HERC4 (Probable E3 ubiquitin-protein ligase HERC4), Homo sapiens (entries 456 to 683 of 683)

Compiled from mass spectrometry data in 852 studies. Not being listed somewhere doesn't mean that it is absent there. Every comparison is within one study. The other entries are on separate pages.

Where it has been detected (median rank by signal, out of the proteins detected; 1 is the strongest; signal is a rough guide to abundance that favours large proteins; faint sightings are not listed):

embryoid bodies; #3400 of 7200 (1 study)
iPSC-derived endothelial cells; #3300 of 6700 (1 study)
OV81.2 cells; #3400 of 7200 (1 study)
SU.86.86 cells; #3600 of 7900 (1 study)
ML-2 cells; #3100 of 5800 (1 study)
frontal cortex; #2500 of 3900 (4 studies, 2000 to 3100)
SK-N-BE(2) cells; #3300 of 6600 (2 studies, 2900 to 3700)
HepG2 cells; #3700 of 8200 (8 studies, middle half 3300 to 4600)
thyroid gland; #2600 of 4100 (2 studies)
hippocampus; #2600 of 4200 (3 studies, 2300 to 2800)
ACHN cells; #2400 of 3400 (1 study)
HCC1937 cells; #2600 of 4100 (1 study)
OPM-2 cells; #3700 of 8100 (1 study)
melanoma; #3500 of 7400 (2 studies, 3300 to 3700)
differentiated neural progenitor cells; #3100 of 5900 (1 study)
soleus muscle; #2800 of 4700 (2 studies, 2300 to 3300)
pancreatic islets; #3400 of 6900 (1 study)
NCI-H929 cells; #3800 of 8500 (1 study)
temporal lobe; #2500 of 3800 (1 study)
Ewing sarcoma cells; #3500 of 7300 (1 study)
SK-MEL-2 cells; #3400 of 6600 (1 study)
KM12C cells; #3400 of 6800 (1 study)
HCT116 cells; #3200 of 6000 (23 studies, middle half 2400 to 3500)
SW1463 cells; #3800 of 8600 (1 study)
subcutaneous adipose tissue; #2900 of 4800 (2 studies, 2600 to 3200)
jejunal enterocytes; #3300 of 6200 (1 study)
LP-1 cells; #3800 of 8100 (1 study)
MelJuSo cells; #3400 of 6700 (1 study)
Ishikawa cells; #3400 of 6800 (1 study)
iPSC-derived cardiomyocytes; #3300 of 6400 (4 studies, 2200 to 4700)
WaGa cells (Homo sapiens with Merkel cell polyomavirus); #2700 of 4200 (1 study)
HAP1 cells; #3500 of 7100 (10 studies, middle half 2900 to 4100)
HEL92.1.7 cells; #3200 of 5800 (1 study)
RC-K8 cells; #3700 of 7800 (1 study)
AC16 cells (Homo sapiens with Severe acute respiratory syndrome coronavirus 2); #2800 of 4400 (1 study)
HEK293 Flp-In cells; #3900 of 8400 (1 study)
bone marrow plasma cells; #3300 of 5900 (1 study)
cerebral organoids; #3500 of 6800 (5 studies, 2600 to 4200)
heart; #2800 of 4400 (1 study)
astrocytes; #3200 of 5600 (1 study)
PNT1A cells; #3200 of 5300 (1 study)
PLB-985 cells; #3300 of 5900 (1 study)
patient-derived glioblastoma cells; #2800 of 4100 (1 study)
exocrine pancreas; #3300 of 5800 (2 studies, 3200 to 3500)
choroid plexus organoids; #3500 of 6300 (1 study)
HSMM-C3 cells; #2800 of 4100 (1 study)
AML blasts; #3400 of 5800 (2 studies, 2900 to 3800)
proximal tubular epithelial cells; #3500 of 6400 (1 study)
skull bone marrow; #2900 of 4300 (1 study)
esophagus; #3400 of 5800 (3 studies, 750 to 3700)
peripheral blood leukemia cells; #3300 of 5600 (3 studies, 2600 to 3700)
urinary bladder; #3000 of 4600 (1 study)
CD4+ T cells; #4000 of 7700 (2 studies, 2600 to 5300)
293T cells; #3900 of 7600 (1 study)
thoracic aorta; #3700 of 6800 (1 study)
tonsil; #3200 of 5000 (1 study)
KM12 cells; #3000 of 4300 (1 study)
Flp-In T-REx 293 cells; #4100 of 8300 (1 study)
nasal epithelium ALI culture; #3000 of 4300 (1 study)
293T cells (Homo sapiens with Severe acute respiratory syndrome coronavirus 2); #4000 of 7600 (1 study)
astrocytes (Homo sapiens with Severe acute respiratory syndrome coronavirus 2); #3400 of 5600 (1 study)
LNCaP AI cells; #3800 of 6700 (1 study)
induced hepatocytes; #3500 of 5900 (1 study)
nasal epithelium ALI culture (Homo sapiens with Severe acute respiratory syndrome coronavirus 2); #3000 of 4300 (1 study)
Flp-In 293 cells; #4000 of 7700 (1 study)
CD4+ CAR-T cells; #3300 of 5100 (1 study)
astrocytes (Homo sapiens with Human immunodeficiency virus 1 with Severe acute respiratory syndrome coronavirus 2); #3500 of 5600 (1 study)
neural progenitor cells; #4000 of 7300 (3 studies, 3800 to 4500)
DAOY cells; #3600 of 5900 (2 studies, 3100 to 4200)
NT2-D1 cells; #3300 of 5000 (1 study)
T2 cells; #3300 of 4700 (1 study)
SW480 cells; #4300 of 8200 (4 studies, 3900 to 4900)
primary hepatocytes; #3500 of 5400 (2 studies, 3300 to 3700)
HMC3 cells; #4300 of 8100 (2 studies, 3200 to 5400)
K029A cells; #3900 of 6600 (1 study)
Huh7 cells; #4200 of 7600 (7 studies, 1700 to 4800)
peripheral blood AML blasts; #3600 of 5500 (1 study)
Huh7 cells (Homo sapiens with Severe acute respiratory syndrome coronavirus 2); #4200 of 7600 (1 study)
AML cells; #3800 of 6000 (3 studies, 960 to 4200)
T-ALL cells; #4200 of 7500 (1 study)
craniopharyngioma; #3600 of 5300 (1 study)
HCT-15 cells; #3600 of 5400 (1 study)
cultured adipocytes; #3800 of 6000 (1 study)
Mast97 cells; #4700 of 8700 (1 study)
blastocyst; #3800 of 5800 (1 study)
UT-7 cells; #3800 of 5900 (1 study)
pelvis; #3700 of 5400 (1 study)
jejunal enteroids; #4100 of 6700 (1 study)
SK-N-BE(2) cells (Homo sapiens with Human alphaherpesvirus 3); #3800 of 5600 (1 study)
KCNR cells; #4800 of 8700 (1 study)
hESC-derived organoids; #4300 of 7200 (1 study)
trophectoderm-like cells; #4700 of 8600 (1 study)
MD55A3 cells; #4500 of 7700 (1 study)
jejunal mucosa; #4100 of 6400 (1 study)
PEO1 cells; #4200 of 6300 (1 study)
Huh7 cells (Homo sapiens with MERS coronavirus); #4400 of 6900 (1 study)
gastric cancer cell lines; #4700 of 7500 (1 study)
BE(2)-C cells; #4800 of 7400 (1 study)
pancreatic neuroendocrine neoplasm; #4700 of 7000 (1 study)
Merkel cell carcinoma xenograft tumor (Homo sapiens with Mus musculus); #5900 of 11000 (1 study)
QBI-293 cells; #4800 of 7000 (1 study)
SEM cells; #5200 of 8100 (1 study)
MAST109 cells; #5400 of 8700 (1 study)
OV231 cells; #4900 of 7200 (1 study)
T-REx-293 cells; #6200 of 8900 (1 study)

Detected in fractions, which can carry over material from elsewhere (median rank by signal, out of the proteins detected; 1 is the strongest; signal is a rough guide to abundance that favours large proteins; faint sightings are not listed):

fibroblasts, cytosol; #210 of 6100 (1 study)
fibroblasts, cytosol (Homo sapiens with Murine respirovirus); #240 of 5900 (1 study)
MDA-MB-231 cells, sheddome supernatant; #250 of 2100 (1 study)
fibroblasts, organelles (Homo sapiens with Murine respirovirus); #1100 of 6700 (1 study)
foreskin fibroblasts, cytoplasm; #1000 of 5900 (1 study)
fibroblasts, organelles; #1200 of 6700 (1 study)
IMR-90 cells, soluble fraction; #1300 of 7100 (1 study)
fibroblasts, nucleus; #1600 of 6600 (1 study)
fibroblasts, nucleus (Homo sapiens with Murine respirovirus); #1700 of 6600 (1 study)
spinal cord, synaptoneurosomes; #1600 of 5500 (1 study)
engineered vascular tissue, ECM-enriched extract (guanidine); #2100 of 7800 (1 study)
engineered vascular tissue, soluble extract; #2200 of 8100 (1 study)

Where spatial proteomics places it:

cytosol; U2OS cells, HFFF2 cells, HEK293 cells, SGBS adipocytes, SGBS preadipocytes, iPSC-CMs, CFBE41o- cells, A549 cells
cytoplasm; MRC-5 cells, fibroblasts, liver

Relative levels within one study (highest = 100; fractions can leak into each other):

pleura cancer cell lines 100, thyroid cancer cells 57, kidney cancer cell lines 47, prostate cancer cell lines 40, down to endometrium cancer cell lines 18
BT-549 cells 100, HCC1937 cells 52, HCC1187 cells 47, HCC70 cells 45, down to HCC1569 cells 33
BT-20 cells 100, HCC38 cells 97, SUM149PT cells 62, HCC1143 cells 61, down to CAL-51 cells 42
BT-549 cells 100, MDA-MB-231 cells 68, MDA-MB-468 cells 57, SUM185PE cells 52, down to HCC1599 cells 35
foreskin fibroblasts 100, induced pluripotent stem cells 28, embryoid bodies 25
foreskin fibroblasts 100, embryoid bodies 30, embryonic stem cells 27
foreskin fibroblasts 100, embryoid bodies 34, embryonic stem cells 26
MM1 cells 100, SKM-1 cells 83, MM6 cells 77, Mono-Mac-6 cells 75, down to UT-7 cells 20
RPMI-7951 cells 100, SH-4 cells 80, G-361 cells 72, A375 cells 67, down to SK-MEL-3 cells 22
MN-60 cells 100, TALL-104 cells 97, CCRF-HSB-2 cells 84, COG-LL-356h cells 78, down to MOLT-3 cells 44
CAL-33 cells 100, SK-N-AS cells 82, HEK293T cells 41, Jurkat cells 40
RPE1 cells 100, U2OS cells 33, HCT116 cells 20, HEK293T cells 16
BLM cells 100, NCI-H1975 cells 80, A431 cells 63, NCI-H2030 cells 44, down to Jurkat cells 20
Panc 10.05 cells 100, HPAC cells 92, PANC-1 cells 78, AsPC-1 cells 38, down to MIA PaCa-2 cells 18
HuH-1 cells 100, HLF cells 81, PLC/PRF/5 cells 80, HepG2 cells 80, down to PH5CH-LTm cells 10
CaOV3 cells 100, SK-OV-3 cells 100, ES-2 cells 92, OVSAHO cells 69, down to JHOC-5 cells 37
fractions of neural stem cells: cytosol 100, whole 83, nucleus 50
BT-549 cells 100, MDA-MB-231 cells 21, MCF10A cells 14
fractions of MDA-MB-231 cells: small extracellular vesicles 100, motile vesicles 74, blebbisomes 74, large extracellular vesicles 32

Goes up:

TGS1 knockdown vs control shRNA [human acute myeloid leukaemia cells]: 1.6-fold (n=3)
BT-549 triple-negative breast cancer cells vs non-tumorigenic MCF-10A cells [human BT-549 breast cancer cells vs human MCF-10A breast epithelial cells]: 7.4-fold (n=9)
SARS-CoV-2 infection (24 h) vs mock [human Calu-3 cells]: 1.7-fold (n=3)
BRG1 knockout after 8 months vs early time point [human HCT116 colorectal cancer cells]: 1.3-fold (n=2)
venetoclax-azacitidine resistant subline vs parental [human HL-60 acute myeloid leukemia cells]: 2.3-fold (n=4)
induced hepatocytes vs iPSCs, both control [induced hepatocytes differentiated from human iPSCs in culture vs human induced pluripotent stem cells]: 1.7-fold (n=5)
day 60 vs day 5 of maturation, cTnC D65A mutant [human iPSC-derived cardiomyocytes]: 2.8-fold (n=3)
day 17 of differentiation vs day 0 [human induced pluripotent stem cells differentiated into keratinocytes in culture]: 1.7-fold (n=5)
hepatocellular carcinoma tumor vs adjacent non-tumor tissue [liver tissue from patients with hepatocellular carcinoma]: 1.7-fold (n=124)
palbociclib (7 days) vs DMSO, in serum-containing medium [human MDA-MB-231 breast cancer cells]: 1.4-fold (n=2)
palbociclib (7 days) vs DMSO, serum-free medium for the last 24 h [human MDA-MB-231 breast cancer cells]: 1.4-fold (n=3)
MDA-MB-231 triple-negative breast cancer cells vs non-tumorigenic MCF-10A cells [human MDA-MB-231 breast cancer cells vs human MCF-10A breast epithelial cells]: 1.6-fold (n=9)
5 uM brequinar (7 days) vs DMSO [human PaTu-8902 pancreatic cancer cells]: 2.2-fold (n=3)
long-term zinc treatment vs untreated [human PC-3 prostate cancer cells]: 1.9-fold (n=3)
vemurafenib-resistant vs vemurafenib-sensitive parental cells [human RKO colon carcinoma cells]: 2.1-fold (n=7)
palbociclib alone (enlarged) vs palbociclib plus Torin1 for 6 days [human RPE1 cells arrested in G1 with palbociclib]: 2.2-fold (n=3)
enlarged cells vs contact-inhibited cells, both in palbociclib for 6 days [human RPE1 cells arrested in G1 with palbociclib]: 1.9-fold (n=3)
abrocitinib 4 weeks vs before treatment, lesional skin [skin tape strips from adults with moderate-to-severe atopic dermatitis, abrocitinib arm]: 1.8-fold (n=11)
SW620 vs SW480 cells [human SW620 colorectal adenocarcinoma cells vs human SW480 colorectal adenocarcinoma cells]: 1.3-fold (n=3)
2% DMSO vs N2B27 medium without DMSO [human naive pluripotent stem cells differentiated in 2D culture toward trophectoderm]: 1.7-fold
TBXT-inhibiting DARPin D4 vs control DARPin E3_5, both with non-targeting sgRNA [human UM-Chor1 chordoma cells expressing Cas9]: 2.8-fold (n=3)
TBXT-inhibiting DARPin D4 vs control DARPin E3_5, both with IGFBP3 knockout [human UM-Chor1 chordoma cells expressing Cas9]: 2.4-fold (n=3)

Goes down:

22Rv1 prostate cancer cells vs benign RWPE-1 cells, both in MEM [human 22Rv1 prostate cancer cells vs human RWPE-1 benign prostate epithelial cells]: 2.2-fold (n=3)
dBET6-resistant vs parental [human A1847 ovarian cancer cells]: 2.4-fold (n=4)
thalidomide-degrader-resistant vs parental [human A1847 ovarian cancer cells]: 2.6-fold (n=4)
NS1 G184R vs NS1 G184 virus (dsRNA-binding mutant, F103/M106 background) [human A549 cells]: 1.7-fold (n=6)
EBV infection (2 days) vs uninfected [primary B cells isolated from human peripheral blood and cultured]: 1.7-fold (n=3)
EBV infection (4 days) vs uninfected [primary B cells isolated from human peripheral blood and cultured]: 1.9-fold (n=3)
EBV infection (7 days) vs uninfected [primary B cells isolated from human peripheral blood and cultured]: 1.9-fold (n=3)
EBV infection (14 days) vs uninfected [primary B cells isolated from human peripheral blood and cultured]: 1.7-fold (n=3)
EBV infection (28 days) vs uninfected [primary B cells isolated from human peripheral blood and cultured]: 1.6-fold (n=3)
24 h after induction vs uninduced, both DMSO vehicle [chromatin fraction of human BLaER1 cells]: 2.2-fold (n=3)
adipogenic differentiation (14 days) vs undifferentiated [human bone marrow-derived mesenchymal stromal cells expanded in culture]: 2-fold (n=5)
96 h after BCR stimulation vs before stimulation [primary chronic lymphocytic leukemia B cells from peripheral blood of patients, cultured ex vivo]: 1.5-fold (n=6)
luminespib vs DMSO [CT5-3hTERT cancer-associated fibroblast spheroids]: 1.9-fold (n=3)
17-AAG vs DMSO, in wild-type cells [human cultured cell line]: 6.7-fold (n=3)
17-AAG vs DMSO, in CHIP knockout cells [human cultured cell line]: 12-fold (n=3)
covalent PIN1 inhibitor CL41 vs DMSO [cultured human cells]: 1.8-fold (n=2)
cerebral amyloid angiopathy vs non-demented controls (Braak 0-3) [frontal cortex tissue homogenates from human donors]: 1.5-fold (n=5)
20 µM berberine vs DMSO control [human HCT116 colon cancer cells]: 2.1-fold (n=3, technical repeats)
indisulam (24 h) vs DMSO [human HCT116 cells]: 2-fold (n=6)
chronic heat stress 39 °C for 4 days vs 37 °C, Hsp90α knockout [human HEK293T cells]: 1.6-fold (n=3)
HCMV infection (72 h) vs mock, in wild-type cells [human HFF-1 foreskin fibroblasts]: 1.7-fold (n=4)
HCMV infection (48 h) vs mock, in ZAP knockout cells [human HFF-1 foreskin fibroblasts]: 1.6-fold (n=4)
HCMV infection (72 h) vs mock, in ZAP knockout cells [human HFF-1 foreskin fibroblasts]: 2.3-fold (n=4)
narciclasine (24 h) vs DMSO [human HMC3 microglial cells]: 1.6-fold (n=3)
LYN knockout vs wild type [secreted proteins in serum-free conditioned medium of human HS-5 bone marrow stromal cells]: quantified only in LYN WT (n=3)
PSTK knockout vs wild type, both treated with BSO [human HT-1080 cells]: 1.8-fold (n=5)
BSO vs untreated, in PSTK knockout cells [human HT-1080 cells]: 1.8-fold (n=5)
DMAG-17 (3 days) vs untreated [proliferative early-passage human IMR90 lung fibroblasts]: 4.4-fold (n=3)
serum starvation (0.01% FBS, 1 day) vs complete medium [proliferative early-passage human IMR90 lung fibroblasts]: 1.5-fold (n=3)
iPSC 201B7 vs parental dermal fibroblasts [human induced pluripotent stem cells 201B7 vs human dermal fibroblasts HDF1388 in culture]: 5.7-fold (n=3)
day 4 of differentiation vs day 0 iPSCs [human Ff-I01 iPSCs differentiated into hepatocyte-like cells in 2D culture]: 1.6-fold (n=2)
day 7 of differentiation vs day 0 iPSCs [human Ff-I01 iPSCs differentiated into hepatocyte-like cells in 2D culture]: 1.5-fold (n=3)
day 9 of differentiation vs day 0 iPSCs [human Ff-I01 iPSCs differentiated into hepatocyte-like cells in 2D culture]: 1.5-fold (n=3)
day 11 of differentiation vs day 0 iPSCs [human Ff-I01 iPSCs differentiated into hepatocyte-like cells in 2D culture]: 1.3-fold (n=3)
day 17 of differentiation vs day 0 iPSCs [human Ff-I01 iPSCs differentiated into hepatocyte-like cells in 2D culture]: 2.4-fold (n=2)
erdafitinib-resistant vs parental [human JMSU1 bladder cancer cells]: 1.5-fold (n=3)
LNCaP prostate cancer cells vs benign RWPE-1 cells, both in MEM [human LNCaP prostate cancer cells vs human RWPE-1 benign prostate epithelial cells]: 2-fold (n=3)
day 10 vs day 1 of differentiation, without IGF1 [primary human myotubes differentiated in culture from skeletal muscle myoblasts in serum-free medium]: 1.7-fold (n=4)
day 10 vs day 1 of differentiation, with IGF1 [primary human myotubes differentiated in culture from skeletal muscle myoblasts in serum-free medium]: 1.6-fold (n=4)
5 uM brequinar (24 h) vs DMSO [human PaTu-8988T pancreatic cancer cells]: 1.3-fold (n=3)
compound T (48 h) vs DMSO [human PC3 cells]: 1.6-fold (n=3)
10 µM TBBPA vs DMSO (8 days) [in vitro differentiated human SGBS adipocytes]: 1.5-fold (n=4)

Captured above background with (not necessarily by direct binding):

ubiquitin bait vs empty beads [affinity enrichments from human HEK293 cell extracts]: quantified only in Ub (n=3)
pS65-ubiquitin bait vs empty beads [affinity enrichments from human HEK293 cell extracts]: quantified only in pUb (n=3)
non-hydrolyzable pS65-ubiquitin bait vs empty beads [affinity enrichments from human HEK293 cell extracts]: quantified only in nh-pUb (n=3)
FLAG-POLR3B wild type pull-down vs empty FLAG vector, both with riluzole [anti-FLAG pull-downs from human HEK293 cells transfected with FLAG-tagged constructs]: quantified only in WT riluzole (n=3)
mature ISG15 bait vs eDHFR bait, both with interferon-α for 24 h [anti-FLAG Virotrap particle pull-downs from human HEK293T cells]: 3.2-fold (n=4)
non-conjugatable ISG15 bait vs eDHFR bait, both with interferon-α for 24 h [anti-FLAG Virotrap particle pull-downs from human HEK293T cells]: 3.3-fold (n=4)
ISG15 precursor bait vs eDHFR bait, both with interferon-α for 24 h [anti-FLAG Virotrap particle pull-downs from human HEK293T cells]: 2.8-fold (n=4)
ubiquitin pull-down vs empty beads [Strep-Tactin pull-downs from human HEK293T cell lysate]: 650-fold (n=3)
MFN2 pull-down vs IgG control pull-down, in wild-type cells [anti-MFN2 immunoprecipitations from human MShef11 embryonic stem cells vs anti-IgG control immunoprecipitations from human MShef11 embryonic stem cells]: 3.4-fold (n=3)
ubiquitin bait vs empty beads [affinity enrichments from human SH-SY5Y cell extracts]: 32-fold (n=3)
pS65-ubiquitin bait vs empty beads [affinity enrichments from human SH-SY5Y cell extracts]: 7.5-fold (n=3)
non-hydrolyzable pS65-ubiquitin bait vs empty beads [affinity enrichments from human SH-SY5Y cell extracts]: 16-fold (n=3)

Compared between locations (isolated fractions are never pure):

nucleus vs cytosol, resting cells [Homo sapiens CD4+ T cells]: 5.3-fold lower (n=3)
membrane/organelle fraction vs cytosol, resting cells [Homo sapiens CD4+ T cells]: 3.4-fold lower (n=3)
isolated cerebral vessels vs bulk cortical tissue [cortical brain tissue of healthy adult humans]: 2.7-fold lower (n=4)
embryonic stem cells vs foreskin fibroblasts [Homo sapiens]: 1.7-fold lower (n=3)
fibroblasts vs iPSCs [Homo sapiens]: 3.4-fold higher (n=3)
foreskin fibroblasts vs H9 embryonic stem cells [Homo sapiens]: 3.7-fold higher (n=3)
foreskin fibroblasts vs HS980 embryonic stem cells [Homo sapiens]: 3.8-fold higher (n=3)
nuclear vs cytoplasmic fraction, mock-infected [Homo sapiens foreskin fibroblasts]: 4.1-fold lower (n=3)
nuclear fraction vs cytoplasmic fraction [Homo sapiens HEK293F cells]: 2.3-fold lower (n=4)
HUVECs vs iPSCs [Homo sapiens]: 2-fold higher (n=3)
100,000 g pellet vs 10,000 g pellet [extracellular vesicles from conditioned medium of human Jurkat cells]: 1.6-fold lower (n=3)
KURAMOCHI vs CAOV3 cells [Homo sapiens]: 1.8-fold lower (n=6)
nucleus vs whole cell input [human neural stem cells]: 1.7-fold lower (n=4)
nucleus vs cytosol [human neural stem cells]: 2-fold lower (n=4)